Hsp90-1, Molecular chaperone Hsp90-1, Solanum lycopersicum [Q6UJX4]

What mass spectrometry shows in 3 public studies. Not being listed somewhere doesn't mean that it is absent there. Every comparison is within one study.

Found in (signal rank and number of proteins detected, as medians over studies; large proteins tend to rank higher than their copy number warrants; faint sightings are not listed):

stamen	#4 of 2100 (1 study)
leaf	#1200 of 2100 (1 study)

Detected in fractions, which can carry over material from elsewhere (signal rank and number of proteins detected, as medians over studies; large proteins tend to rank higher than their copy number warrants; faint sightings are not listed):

phloem exudate	#430 of 1900 (1 study)